## Homo sapiens Dynein regulatory complex protein 11 (IQCA1)

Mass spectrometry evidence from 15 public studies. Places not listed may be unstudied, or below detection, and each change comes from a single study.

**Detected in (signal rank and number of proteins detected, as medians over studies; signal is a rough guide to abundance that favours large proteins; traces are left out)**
  pancreas: rank 1400 of 6200 (1 study)
  sperm: rank 2300 of 5000 (5 studies, 670 to 3300)
  blastocyst: rank 3300 of 5800 (1 study)
  LS1034 cells: rank 5300 of 7900 (1 study)
  MIA PaCa-2 cells: rank 5500 of 8600 (1 study)

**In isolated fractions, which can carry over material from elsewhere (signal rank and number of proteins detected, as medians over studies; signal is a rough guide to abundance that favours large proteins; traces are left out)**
  MIA PaCa-2 cells, culture medium: rank 720 of 2600 (1 study)

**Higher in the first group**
  osteogenic induction for 14 days vs growth medium (day 0), mock control cells [human ASC/TERT1 adipose-derived mesenchymal stem cells carrying an empty vector]: 1.8× (n=3)
  sotorasib (3 days) vs DMSO [human pancreatic ductal adenocarcinoma cells]: 1.6× (n=3)
  sotorasib (5 days) vs DMSO [human pancreatic ductal adenocarcinoma cells]: 2.4× (n=3)

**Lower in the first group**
  lymphocyte-rich hepatocellular carcinoma vs adjacent normal tissue [formalin-fixed paraffin-embedded liver tissue from patients with hepatocellular carcinoma]: 2.1× (n=13)

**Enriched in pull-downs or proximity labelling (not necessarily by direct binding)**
  HA-EDEM2 pull-down vs empty vector pull-down [anti-HA pull-downs from human A375 melanoma cells]: 10× (n=3)

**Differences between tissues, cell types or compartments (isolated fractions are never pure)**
  FOXJ1-positive vs FOXJ1-negative epithelium [laser-microdissected epithelial cells from human fallopian tube lesions and high-grade serous carcinoma]: 2.5× higher (n=25)